## LOC100812790 (Fumarylacetoacetase) in Glycine max

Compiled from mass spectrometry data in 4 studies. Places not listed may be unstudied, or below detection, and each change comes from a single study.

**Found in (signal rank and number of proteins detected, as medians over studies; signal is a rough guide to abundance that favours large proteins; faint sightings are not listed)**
root — no. 1600 of 5500 (1 study)
alternative protein food — no. 1500 of 4300 (1 study)
leaf — no. 2900 of 7200 (1 study)

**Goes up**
Tetranychus urticae infestation (21 days) vs not infested — leaves of soybean plants (Glycine max) — 2.6x (n=3)